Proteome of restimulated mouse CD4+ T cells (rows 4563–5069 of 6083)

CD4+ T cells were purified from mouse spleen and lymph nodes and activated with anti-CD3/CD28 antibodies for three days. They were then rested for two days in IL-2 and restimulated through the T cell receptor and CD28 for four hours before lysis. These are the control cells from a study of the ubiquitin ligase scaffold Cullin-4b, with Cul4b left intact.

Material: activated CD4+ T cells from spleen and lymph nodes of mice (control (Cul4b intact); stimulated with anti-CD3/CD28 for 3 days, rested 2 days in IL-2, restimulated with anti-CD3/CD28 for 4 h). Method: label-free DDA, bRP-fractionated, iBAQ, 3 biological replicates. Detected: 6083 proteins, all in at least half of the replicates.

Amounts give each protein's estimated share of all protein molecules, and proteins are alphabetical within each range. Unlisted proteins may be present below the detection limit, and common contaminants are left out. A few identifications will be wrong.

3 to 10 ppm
  Protein AAR2 homolog (Aar2)
  Acyl-coenzyme A thioesterase 11 (Acot11)
  Disintegrin and metalloproteinase domain-containing protein 10 (Adam10)
  Serine/threonine-protein phosphatase 6 regulatory ankyrin repeat subunit C (Ankrd52)
  Anillin (Anln)
  Apolipoprotein B receptor (Apobr)
  Brefeldin A-inhibited guanine nucleotide-exchange protein 2 (Arfgef2)
  Arfaptin-2 (Arfip2)
  Activating signal cointegrator 1 complex subunit 3 (Ascc3)
  Renin receptor (Atp6ap2)
  Beta-1,4-galactosyltransferase 5 (B4galt5)
  BAG family molecular chaperone regulator 4 (Bag4)
  Protein BANP (Banp)
  BET1 homolog (Bet1)
  Class E basic helix-loop-helix protein 40 (Bhlhe40)
  Biogenesis of lysosome-related organelles complex 1 subunit 3 (Bloc1s3)
  Polycomb complex protein BMI-1 (Bmi1)
  BCL2/adenovirus E1B 19 kDa protein-interacting protein 2 (Bnip2)
  BLOC-1-related complex subunit 5 (Borcs5)
  Serine/threonine-protein kinase B-raf (Braf)
  Breast cancer type 1 susceptibility protein homolog (Brca1)
  Bromodomain-containing protein 8 (Brd8)
  Breast cancer metastasis-suppressor 1-like protein (Brms1l)
  BSD domain-containing protein 1 (Bsdc1)
  Mitotic checkpoint serine/threonine-protein kinase BUB1 beta (Bub1b)
  Calcium-binding and coiled-coil domain-containing protein 1 (Calcoco1)
  Calcium homeostasis modulator protein 6 (Calhm6)
  Coiled-coil domain-containing protein 174 (Ccdc174)
  Cyclin-L1 (Ccnl1)
  CDAN1-interacting nuclease 1 (Cdin1)
  Centromere protein P (Cenpp)
  Centrosomal protein of 57 kDa (Cep57)
  Cilia- and flagella-associated protein 36 (Cfap36)
  Cofilin-2 (Cfl2)
  Cbp/p300-interacting transactivator 2 (Cited2)
  Mitochondrial disaggregase (Clpb)
  Claspin (Clspn)
  Cytochrome c oxidase subunit 7C, mitochondrial (Cox7c)
  Cysteine-rich protein 2 (Crip2)
  Catenin alpha-1 (Ctnna1)
  C-X-C motif chemokine 10 (Cxcl10)
  Cytochrome b-245 light chain (Cyba)
  Cysteine and histidine-rich protein 1 (Cyhr1)
  mRNA-decapping enzyme 1B (Dcp1b)
  Peroxisomal 2,4-dienoyl-CoA reductase [(3E)-enoyl-CoA-producing] (Decr2)
  DENN domain-containing protein 10 (Dennd10)
  DENN domain-containing protein 4C (Dennd4c)
  Derlin-1 (Derl1)
  Desumoylating isopeptidase 1 (Desi1)
  Protein downstream neighbor of Son (Donson)
  2-(3-amino-3-carboxypropyl)histidine synthase subunit 1 (Dph1)
  Endothelin-converting enzyme 2 (Ece2)
  Protein EFR3 homolog A (Efr3a)
  ETS domain-containing protein Elk-4 (Elk4)
  BRCA2-interacting transcriptional repressor EMSY (Emsy)
  E1A-binding protein p400 (Ep400)
  General transcription and DNA repair factor IIH helicase/translocase subunit XPB (Ercc3)
  DNA repair endonuclease XPF (Ercc4)
  Endoplasmic reticulum-Golgi intermediate compartment protein 2 (Ergic2)
  N-acetyltransferase ESCO2 (Esco2)
  ETS translocation variant 3 (Etv3)
  Protein EURL homolog (Eurl)
  Acyl-CoA 6-desaturase (Fads2)
  Protein FAM168A (Fam168a)
  F-box only protein 28 (Fbxo28)
  Forkhead box protein P4 (Foxp4)
  40S small subunit processome assembly factor 1 (Fsaf1)
  Polypeptide N-acetylgalactosaminyltransferase 2 (Galnt2)
  Intron Large complex component GCFC2 (Gcfc2)
  GTPase IMAP family member 5 (Gimap5)
  Golgin subfamily A member 7 (Golga7)
  General transcription factor IIH subunit 4 (Gtf2h4)
  HEAT repeat-containing protein 6 (Heatr6)
  HCLS1-binding protein 3 (Hs1bp3)
  Probable gluconokinase (Idnk)
  Inhibitor of growth protein 1 (Ing1)
  Inositol polyphosphate-4-phosphatase type I A (Inpp4a)
  Iron-responsive element-binding protein 2 (Ireb2)
  Immunity-related GTPase family Q protein (Irgq)
  E3 ubiquitin-protein ligase Itchy (Itch)
  KICSTOR complex protein ITFG2 (Itfg2)
  Centromere protein R (Itgb3bp)
  KAT8 regulatory NSL complex subunit 2 (Kansl2)
  Histone acetyltransferase KAT8 (Kat8)
  Lysine-specific demethylase 4C (Kdm4c)
  Lysine-specific demethylase 5C (Kdm5c)
  Protein moonraker (Kiaa0753)
  Kinesin-like protein KIF20B (Kif20b)
  Kinesin-like protein KIF3A (Kif3a)
  Histone-lysine N-methyltransferase KMT5C (Kmt5c)
  Lysine-rich nucleolar protein 1 (Knop1)
  Kinase suppressor of Ras 1 (Ksr1)
  Leukemia inhibitory factor (Lif)
  Protein lin-54 homolog (Lin54)
  Leucine-rich repeat-containing protein 41 (Lrrc41)
  LYR motif-containing protein 2 (Lyrm2)
  Mannosyl-oligosaccharide 1,2-alpha-mannosidase IA (Man1a1)
  Mitogen-activated protein kinase 11 (Mapk11)
  Membrane-bound acylglycerophosphatidylinositol O-acyltransferase MBOAT7 (Mboat7)
  Microspherule protein 1 (Mcrs1)
  Menin (Men1)
  Histone-arginine methyltransferase METTL23 (Mettl23)
  Lactadherin (Mfge8)
  Migration and invasion enhancer 1 (Mien1)
  Mitochondrial intermediate peptidase (Mipep)
  Protein Mis18-alpha (Mis18a)
  E3 ubiquitin-protein ligase makorin-1 (Mkrn1)
  E3 ubiquitin-protein ligase makorin-2 (Mkrn2)
  Meiotic nuclear division protein 1 homolog (Mnd1)
  Molybdopterin synthase sulfur carrier subunit (Mocs2)
  Vacuolar fusion protein MON1 homolog A (Mon1a)
  Myocardin-related transcription factor B (Mrtfb)
  Male-specific lethal 1 homolog (Msl1)
  Mitochondrial ribosome-associated GTPase 1 (Mtg1)
  NADH-ubiquinone oxidoreductase chain 4 (Mtnd4)
  Serine/threonine-protein kinase mTOR (Mtor)
  NGFI-A-binding protein 1 (Nab1)
  Neurochondrin (Ncdn)
  Neutral cholesterol ester hydrolase 1 (Nceh1)
  Nuclear receptor coactivator 2 (Ncoa2)
  Complex I intermediate-associated protein 30, mitochondrial (Ndufaf1)
  Arginine-hydroxylase NDUFAF5, mitochondrial (Ndufaf5)
  NADH dehydrogenase [ubiquinone] 1 beta subcomplex subunit 6 (Ndufb6)
  Enhancer of filamentation 1 (Nedd9)
  NF-kappa-B inhibitor beta (Nfkbib)
  Nuclear factor related to kappa-B-binding protein (Nfrkb)
  NK-tumor recognition protein (Nktr)
  Nuclear receptor subfamily 2 group C member 2 (Nr2c2)
  tRNA (cytosine(72)-C(5))-methyltransferase NSUN6 (Nsun6)
  Oxidized purine nucleoside triphosphate hydrolase (Nudt1)
  Acyl-coenzyme A diphosphatase NUDT19 (Nudt19)
  ORC ubiquitin ligase 1 (Obi1)
  Calcium release-activated calcium channel protein 1 (Orai1)
  Origin recognition complex subunit 5 (Orc5)
  OTU domain-containing protein 5 (Otud5)
  Phosphoprotein associated with glycosphingolipid-enriched microdomains 1 (Pag1)
  PAS domain-containing serine/threonine-protein kinase (Pask)
  Pre-B-cell leukemia transcription factor 2 (Pbx2)
  Prenylcysteine oxidase 1 (Pcyox1)
  Peroxisomal biogenesis factor 3 (Pex3)
  PHD finger protein 20-like protein 1 (Phf20l1)
  Phosphatidylinositol 4-kinase beta (Pi4kb)
  E3 SUMO-protein ligase PIAS4 (Pias4)
  GPI-anchor transamidase (Pigk)
  Phosphatidylinositol 4-phosphate 5-kinase type-1 alpha (Pip5k1a)
  Homeobox protein PKNOX1 (Pknox1)
  Phospholipid scramblase 1 (Plscr1)
  Arginine/serine-rich protein PNISR (Pnisr)
  DNA-directed RNA polymerase II subunit GRINL1A (Polr2m)
  Inositol hexakisphosphate and diphosphoinositol-pentakisphosphate kinase 2 (Ppip5k2)
  Protein phosphatase 1 regulatory inhibitor subunit 16B (Ppp1r16b)
  Serine/threonine-protein phosphatase 2B catalytic subunit gamma isoform (Ppp3cc)
  Serine/threonine-protein phosphatase 4 regulatory subunit 3B (Ppp4r3b)
  Phosphatidylinositol 3,4,5-trisphosphate-dependent Rac exchanger 1 protein (Prex1)
  Proline-rich protein 14 (Prr14)
  Pentatricopeptide repeat-containing protein 2, mitochondrial (Ptcd2)
  Transmembrane protein C16orf54 homolog (Q8C708)
  UPF0598 protein C8orf82 homolog (Q8VE95)
  R3H and coiled-coil domain-containing protein 1 (R3hcc1)
  Ras-related protein Rab-19 (Rab19)
  Cell cycle checkpoint control protein RAD9A (Rad9a)
  Ras GTPase-activating protein 2 (Rasa2)
  Ribosomal biogenesis factor (Rbis)
  Calcipressin-3 (Rcan3)
  Reticulophagy regulator 3 (Retreg3)
  Regulator of G-protein signaling 19 (Rgs19)
  Regulator of G-protein signaling 3 (Rgs3)
  E3 ubiquitin-protein ligase RLIM (Rlim)
  E3 ubiquitin-protein ligase Rnf220 (Rnf220)
  Receptor-transporting protein 4 (Rtp4)
  RUN and FYVE domain-containing protein 1 (Rufy1)
  RING1 and YY1-binding protein (Rybp)
  Sacsin (Sacs)
  Acyl-CoA desaturase 3 (Scd3/Scd1/Scd2/…)
  Protein sel-1 homolog 1 (Sel1l)
  P-selectin glycoprotein ligand 1 (Selplg)
  O-phosphoseryl-tRNA(Sec) selenium transferase (Sepsecs)
  Histone-lysine N-methyltransferase SETDB1 (Setdb1)
  Sphingosine-1-phosphate lyase 1 (Sgpl1)
  SLAM family member 6 (Slamf6)
  Solute carrier family 35 member E1 (Slc35e1)
  Schlafen family member 5 (Slfn5)
  SWI/SNF-related matrix-associated actin-dependent regulator of chromatin subfamily A containing DEAD/H box 1 (Smarcad1)
  Sphingomyelin phosphodiesterase 4 (Smpd4)
  N-lysine methyltransferase SMYD2 (Smyd2)
  Spartin (Spart)
  Protein Spindly (Spdl1)
  Signal peptide peptidase-like 2A (Sppl2a)
  Protein SPT2 homolog (Spty2d1)
  Squalene monooxygenase (Sqle)
  Sulfide:quinone oxidoreductase, mitochondrial (Sqor)
  Double-stranded RNA-binding protein Staufen homolog 1 (Stau1)
  Serine/threonine-protein kinase 38-like (Stk38l)
  Transcription factor SPT20 homolog (Supt20h)
  Supervillin (Svil)
  Synaptojanin-1 (Synj1)
  Threonine--tRNA ligase 2, cytoplasmic (Tars3)
  G/T mismatch-specific thymine DNA glycosylase (Tdg)
  Tudor domain-containing protein 3 (Tdrd3)
  Homeobox protein TGIF1 (Tgif1/Tgif2)
  Mitochondrial import inner membrane translocase subunit Tim17-A (Timm17a)
  Protein TMED8 (Tmed8)
  Transmembrane protein 126A (Tmem126a)
  TATA element modulatory factor (Tmf1)
  Thioredoxin-related transmembrane protein 2 (Tmx2)
  Tumor necrosis factor alpha-induced protein 3 (Tnfaip3)
  Protein TOPAZ1 (Topaz1)
  Thiamine pyrophosphokinase 1 (Tpk1)
  TNF receptor-associated factor 2 (Traf2)
  Three-prime repair exonuclease 1 (Trex1)
  Tripartite motif-containing protein 26 (Trim26)
  tRNA-splicing endonuclease subunit Sen54 (Tsen54)
  Tetratricopeptide repeat protein 7A (Ttc7a)
  Gamma-taxilin (Txlng)
  Ubiquitin-associated domain-containing protein 2 (Ubac2)
  Ubiquitin-conjugating enzyme E2 T (Ube2t)
  Uridine-cytidine kinase-like 1 (Uckl1)
  Uracil phosphoribosyltransferase homolog (Uprt)
  Vacuolar protein sorting-associated protein 16 homolog (Vps16)
  VPS35 endosomal protein-sorting factor-like (Vps35l)
  Vacuolar protein sorting-associated protein 53 homolog (Vps53)
  Serine/threonine-protein kinase VRK2 (Vrk2)
  WASH complex subunit 5 (Washc5)
  Exportin-4 (Xpo4)
  Exportin-T (Xpot)
  E3 ubiquitin-protein ligase ZFP91 (Zfp91)
  Zinc finger matrin-type protein 3 (Zmat3)
  Zinc finger MIZ domain-containing protein 2 (Zmiz2)
  Zinc finger MYM-type protein 2 (Zmym2)
  Zinc finger protein 346 (Znf346)
  Zinc finger protein 511 (Znf511)
  Zinc finger protein 574 (Znf574)
  Zinc finger protein 654 (Znf654)
  NFX1-type zinc finger-containing protein 1 (Znfx1)
  U2 small nuclear ribonucleoprotein auxiliary factor 35 kDa subunit-related protein 2 (Zrsr2/Zrsr2-ps1)
  Zinc finger and SCAN domain-containing protein 21 (Zscan21)

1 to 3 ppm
  Double-stranded RNA-specific editase 1 (Adarb1)
  Probable inactive tRNA-specific adenosine deaminase-like protein 3 (Adat3)
  1-acyl-sn-glycerol-3-phosphate acyltransferase epsilon (Agpat5)
  A-kinase anchor protein 8-like (Akap8l)
  Microtubule organization protein AKNA (Akna)
  Probable RNA/DNA demethylase ALKBH6 (Alkbh6)
  Activating molecule in BECN1-regulated autophagy protein 1 (Ambra1)
  Ankyrin repeat and SAM domain-containing protein 1A (Anks1a)
  Anoctamin-6 (Ano6)
  AT-rich interactive domain-containing protein 3B (Arid3b)
  AT-rich interactive domain-containing protein 4B (Arid4b)
  Protein ARK2N (Ark2n)
  ADP-ribosylation factor-like protein 6 (Arl6)
  Armadillo repeat-containing protein 7 (Armc7)
  Armadillo-like helical domain-containing protein 3 (Armh3)
  Arylsulfatase A (Arsa)
  Ankyrin repeat and SOCS box protein 6 (Asb6)
  ATPase family AAA domain-containing protein 5 (Atad5)
  Cyclic AMP-dependent transcription factor ATF-7 (Atf7)
  Activating transcription factor 7-interacting protein 1 (Atf7ip)
  Autophagy-related protein 16-1 (Atg16l1)
  Phospholipid-transporting ATPase IH (Atp11a)
  ATR-interacting protein (Atrip)
  Bcl2-associated agonist of cell death (Bad)
  Bromo adjacent homology domain-containing 1 protein (Bahd1)
  Ubiquitin carboxyl-terminal hydrolase BAP1 (Bap1)
  Bromodomain adjacent to zinc finger domain protein 2A (Baz2a)
  Baculoviral IAP repeat-containing protein 2 (Birc2)
  RecQ-like DNA helicase BLM (Blm)
  Peregrin (Brpf1)
  Bromodomain and WD repeat-containing protein 1 (Brwd1)
  B- and T-lymphocyte attenuator (Btla)
  Carbonic anhydrase 5B, mitochondrial (Ca5b)
  E3 SUMO-protein ligase CBX4 (Cbx4)
  Coiled-coil and C2 domain-containing protein 1A (Cc2d1a)
  CD226 antigen (Cd226)
  Programmed cell death 1 ligand 1 (Cd274)
  Tumor necrosis factor receptor superfamily member 5 (Cd40)
  Codanin-1 (Cdan1)
  Cell division control protein 45 homolog (Cdc45)
  Cell division cycle-associated protein 2 (Cdca2)
  CDK5 regulatory subunit-associated protein 2 (Cdk5rap2)
  Centromere protein S (Cenps)
  Centromere protein T (Cenpt)
  Centrosomal protein of 135 kDa (Cep135)
  Cilia- and flagella-associated protein 418 (Cfap418)
  Chromodomain-helicase-DNA-binding protein 7 (Chd7)
  Choline/ethanolamine kinase (Chkb)
  Cytoskeleton-associated protein 2-like (Ckap2l)
  CCR4-NOT transcription complex subunit 4 (Cnot4)
  Centriolin (Cntrl)
  Cytochrome c oxidase assembly factor 4 homolog, mitochondrial (COA4)
  Carboxypeptidase Q (Cpq)
  Carnitine O-palmitoyltransferase 1, liver isoform (Cpt1a)
  DNA-directed RNA polymerase III subunit RPC9 (Crcp)
  Histone lysine acetyltransferase CREBBP (Crebbp)
  Protein CREG1 (Creg1)
  Cytokine receptor-like factor 2 (Crlf2)
  Aspartate--tRNA ligase, mitochondrial (Dars2)
  Dehydrogenase/reductase SDR family member 13 (Dhrs13)
  ATP-dependent RNA helicase DHX33 (Dhx33)
  Endoribonuclease Dicer (Dicer1)
  Disco-interacting protein 2 homolog B (Dip2b)
  Dystrophin (Dmd)
  DnaJ homolog subfamily C member 1 (Dnajc1)
  Dynamin-3 (Dnm3)
  ELL-associated factor 1 (Eaf1)
  E2F-associated phosphoprotein (Eapp)
  Protein ECT2 (Ect2)
  Prolyl hydroxylase EGLN3 (Egln3)
  ER membrane protein complex subunit 4 (Emc4)
  Endonuclease domain-containing 1 protein (Endod1)
  Bis(5'-adenosyl)-triphosphatase enpp4 (Enpp4)
  Ectonucleoside triphosphate diphosphohydrolase 1 (Entpd1)
  Endoplasmic reticulum-Golgi intermediate compartment protein 3 (Ergic3)
  ERI1 exoribonuclease 3 (Eri3)
  Endoplasmic reticulum metallopeptidase 1 (Ermp1)
  Protein FAM91A1 (Fam91a1)
  F-box only protein 38 (Fbxo38)
  F-box only protein 4 (Fbxo4)
  L-fucose kinase (Fcsk)
  Squalene synthase (Fdft1)
  FAD synthase (Flad1)
  FLYWCH-type zinc finger-containing protein 1 (Flywch1)
  Focadhesin (Focad)
  Forkhead box protein K2 (Foxk2)
  Protein FRA10AC1 homolog (Fra10ac1)
  GRIP and coiled-coil domain-containing protein 2 (Gcc2)
  Gem-associated protein 8 (Gemin8)
  Growth hormone-inducible transmembrane protein (Ghitm)
  Glucose-induced degradation protein 4 homolog (Gid4)
  Glycerate kinase (Glyctk)
  Guanine nucleotide-binding protein subunit beta-4 (Gnb4)
  G patch domain-containing protein 1 (Gpatch1)
  G patch domain-containing protein 4 (Gpatch4)
  G protein-regulated inducer of neurite outgrowth 3 (Gprin3)
  Glutathione S-transferase Mu 1 (Gstm1)
  H-2 class I histocompatibility antigen, Q8 alpha chain (H2-Q8)
  GDH/6PGL endoplasmic bifunctional protein (H6pd)
  Histone deacetylase 4 (Hdac4)
  Probable helicase with zinc finger domain (Helz)
  Holliday junction recognition protein (Hjurp)
  Abasic site processing protein HMCES (Hmces)
  Intraflagellar transport protein 27 homolog (Ift27)
  Inhibitor of growth protein 3 (Ing3)
  Phosphatidylinositol 3,4,5-trisphosphate 5-phosphatase 2 (Inppl1)
  Integrator complex subunit 8 (Ints8)
  Importin-8 (Ipo8)
  Inositol-tetrakisphosphate 1-kinase (Itpk1)
  KAT8 regulatory NSL complex subunit 3 (Kansl3)
  Katanin p80 WD40 repeat-containing subunit B1 (Katnb1)
  BTB/POZ domain-containing adapter for CUL3-mediated RhoA degradation protein 3 (Kctd10)
  BTB/POZ domain-containing protein KCTD5 (Kctd5)
  BTB/POZ domain-containing protein KCTD9 (Kctd9)
  Lysine-specific demethylase 2B (Kdm2b)
  Lysine-specific demethylase 6A (Kdm6a)
  Kinesin-like protein KIF27 (Kif27)
  KICSTOR complex protein kaptin (Kptn)
  Lethal(3)malignant brain tumor-like protein 3 (L3mbtl3)
  Laminin subunit beta-3 (Lamb3)
  Low density lipoprotein receptor adapter protein 1 (Ldlrap1)
  Inner nuclear membrane protein Man1 (Lemd3)
  Leukocyte immunoglobulin-like receptor subfamily B member 4A (Lilrb4a)
  Protein lin-37 homolog (Lin37)
  Protein lin-9 homolog (Lin9)
  Leucine-rich repeat and immunoglobulin-like domain-containing nogo receptor-interacting protein 1 (Lingo1)
  Lon protease homolog 2, peroxisomal (Lonp2)
  Lysophospholipid acyltransferase LPCAT4 (Lpcat4)
  U7 snRNA-associated Sm-like protein LSm11 (Lsm11)
  Protein LSM14 homolog B (Lsm14b)
  Leucine zipper protein 1 (Luzp1)
  Repressor of RNA polymerase III transcription MAF1 homolog (Maf1)
  m-AAA protease-interacting protein 1, mitochondrial (Maip1)
  Mitogen-activated protein kinase kinase kinase 2 (Map3k2)
  Mitogen-activated protein kinase kinase kinase 4 (Map3k4)
  Mitogen-activated protein kinase kinase kinase 7 (Map3k7)
  Mediator of RNA polymerase II transcription subunit 12 (Med12)
  Mediator of RNA polymerase II transcription subunit 16 (Med16)
  Maternal embryonic leucine zipper kinase (Melk)
  MICAL-like protein 1 (Micall1)
  Protein MON2 homolog (Mon2)
  ATPase MORC2A (Morc2a)
  Multiple PDZ domain protein (Mpdz)
  MAGUK p55 subfamily member 7 (Mpp7)
  Methylsterol monooxygenase 1 (Msmo1)
  Phosphatidylinositol-3,5-bisphosphate 3-phosphatase MTMR2 (Mtmr2)
  NADH-ubiquinone oxidoreductase chain 5 (Mtnd5)
  Structure-specific endonuclease subunit MUS81 (Mus81)
  E3 ubiquitin-protein ligase MYCBP2 (Mycbp2)
  Myosin-10 (Myh10)
  NAD kinase 2, mitochondrial (Nadk2)
  Nuclear receptor corepressor 2 (Ncor2)
  Nicastrin (Ncstn)
  Protein arginine methyltransferase NDUFAF7, mitochondrial (Ndufaf7)
  Adaptin ear-binding coat-associated protein 1 (Necap1)
  E3 ubiquitin-protein ligase NEDD4-like (Nedd4l)
  Transcriptional repressor NF-X1 (Nfx1)
  NHL repeat-containing protein 3 (Nhlrc3)
  Neurogenic locus notch homolog protein 1 (Notch1)
  Nuclear exosome regulator NRDE2 (Nrde2)
  Iron-sulfur cluster transfer protein NUBPL (Nubpl)
  NAD(P)H pyrophosphatase NUDT13, mitochondrial (Nudt13)
  Peroxisomal coenzyme A diphosphatase NUDT7 (Nudt7)
  2'-5'-oligoadenylate synthase-like protein 2 (Oasl2)
  Prolyl 3-hydroxylase OGFOD1 (Ogfod1)
  2-oxoglutarate and iron-dependent oxygenase domain-containing protein 3 (Ogfod3)
  N-glycosylase/DNA lyase (Ogg1)
  Oxysterol-binding protein-related protein 3 (Osbpl3)
  4'-phosphopantetheine phosphatase (Pank4)
  Polycomb group RING finger protein 5 (Pcgf5)
  Pericentriolar material 1 protein (Pcm1)
  High affinity 3',5'-cyclic-AMP phosphodiesterase 7A (Pde7a)
  Peroxisomal ATPase PEX6 (Pex6)
  6-phosphofructo-2-kinase/fructose-2,6-bisphosphatase 1 (Pfkfb1)
  CDP-diacylglycerol--glycerol-3-phosphate 3-phosphatidyltransferase, mitochondrial (Pgs1)
  1-phosphatidylinositol 4,5-bisphosphate phosphodiesterase beta-2 (Plcb2)
  Plastin-3 (Pls3)
  Mismatch repair endonuclease PMS2 (Pms2)
  Centrosomal protein POC5 (Poc5)
  GDP-fucose protein O-fucosyltransferase 2 (Pofut2)
  DNA-directed RNA polymerase III subunit RPC8 (Polr3h)
  Liprin-alpha-2 (Ppfia2)
  Protein kinase C iota type (Prkci)
  Protein arginine N-methyltransferase 9 (Prmt9)
  Proteasome activator complex subunit 4 (Psme4)
  tRNA pseudouridine(38/39) synthase (Pus3)
  Pseudouridylate synthase PUS7L (Pus7l)
  Uncharacterized protein C9orf40 homolog (Q8VCE4)
  Rab GTPase-binding effector protein 1 (Rabep1)
  Rab-like protein 3 (Rabl3)
  RAF proto-oncogene serine/threonine-protein kinase (Raf1)
  RalA-binding protein 1 (Ralbp1)
  Ral GTPase-activating protein subunit beta (Ralgapb)
  RNA-binding protein 12B-B (Rbm12b2)
  RNA-binding protein 43 (Rbm43)
  Retinol dehydrogenase 13 (Rdh13)
  RAB11-binding protein RELCH (Relch)
  Rho-related GTP-binding protein RhoH (Rhoh)
  Mitochondrial Rho GTPase 1 (Rhot1)
  Receptor-interacting serine/threonine-protein kinase 2 (Ripk2)
  Ribonuclease P protein subunit p21 (Rpp21)
  Ribosomal protein S6 kinase alpha-4 (Rps6ka4)
  Ribosomal protein S6 kinase beta-2 (Rps6kb2)
  RNA pseudouridylate synthase domain-containing protein 1 (Rpusd1)
  Pseudouridylate synthase RPUSD4, mitochondrial (Rpusd4)
  Sex comb on midleg-like protein 4 (Scml4)
  Protein SCO2 homolog, mitochondrial (Sco2)
  Selenocysteine insertion sequence-binding protein 2-like (Secisbp2l)
  Selenoprotein S (Selenos)
  Sentrin-specific protease 8 (Senp8)
  Probable helicase senataxin (Setx)
  NAD-dependent protein deacylase sirtuin-5, mitochondrial (Sirt5)
  SLAM family member 7 (Slamf7)
  Adenosine 3'-phospho 5'-phosphosulfate transporter 1 (Slc35b2)
  Sodium- and chloride-dependent taurine transporter (Slc6a6)
  Telomerase-binding protein EST1A (Smg6)
  Nonsense-mediated mRNA decay factor SMG7 (Smg7)
  Sterol O-acyltransferase 1 (Soat1)
  Msx2-interacting protein (Spen)
  Protein spinster homolog 1 (Spns1)
  Syntaxin-binding protein 5 (Stxbp5)
  Surfeit locus protein 1 (Surf1)
  Synaptophysin-like protein 1 (Sypl1)
  TBC1 domain family member 5 (Tbc1d5)
  Transcription factor 19-like protein (Tcf19)
  Trimethylguanosine synthase (Tgs1)
  Probable tRNA(His) guanylyltransferase (Thg1l)
  Thiamine-triphosphatase (Thtpa)
  Rho guanine nucleotide exchange factor TIAM1 (Tiam1)
  Transmembrane 9 superfamily member 1 (Tm9sf1)
  Transmembrane protein 209 (Tmem209)
  Transmembrane protein 230 (Tmem230)
  Transmembrane and ubiquitin-like domain-containing protein 1 (Tmub1)
  Tumor necrosis factor ligand superfamily member 11 (Tnfsf11)
  Target of Myb1 membrane trafficking protein (Tom1)
  Tonsoku-like protein (Tonsl)
  Trafficking protein particle complex subunit 9 (Trappc9)
  Cdc42-interacting protein 4 (Trip10)
  Hamartin (Tsc1)
  tRNA-splicing endonuclease subunit Sen2 (Tsen2)
  Tetraspanin-14 (Tspan14)
  Transcription termination factor 1 (Ttf1)
  Gamma-tubulin complex component 4 (Tubgcp4)
  Thioredoxin-interacting protein (Txnip)
  Thioredoxin-like protein 4B (Txnl4b)
  Ubiquitin-associated domain-containing protein 1 (Ubac1)
  Ubiquitin-associated and SH3 domain-containing protein B (Ubash3b)
  Ubiquitin-protein ligase E3C (Ube3c)
  Nucleolar pre-ribosomal-associated protein 1 (Urb1)
  Uroporphyrinogen-III synthase (Uros)
  Ubiquitin carboxyl-terminal hydrolase 22 (Usp22)
  UDP-glucuronic acid decarboxylase 1 (Uxs1)
  Vacuole membrane protein 1 (Vmp1)
  Vacuolar protein sorting-associated protein 11 homolog (Vps11)
  Vacuolar protein sorting-associated protein 18 homolog (Vps18)
  Vacuolar protein sorting-associated protein 37A (Vps37a)
  Vam6/Vps39-like protein (Vps39)
  Vacuolar protein sorting-associated protein 51 homolog (Vps51)
  Actin nucleation-promoting factor WASL (Wasl)
  WD repeat domain phosphoinositide-interacting protein 3 (Wdr45b)
  WD repeat-containing protein 91 (Wdr91)
  Winged helix repair factor 1 (Whr1)
  Serine/threonine-protein kinase WNK2 (Wnk2)
  Telomerase Cajal body protein 1 (Wrap53)
  DNA repair protein complementing XP-C cells homolog (Xpc)
  Exportin-6 (Xpo6)
  DNA repair protein XRCC4 (Xrcc4)
  3'-5' RNA helicase YTHDC2 (Ythdc2)
  Zinc finger protein 329 (Znf329)
  Zinc finger and SCAN domain-containing protein 26 (Zscan26)
  Zinc finger ZZ-type and EF-hand domain-containing protein 1 (Zzef1)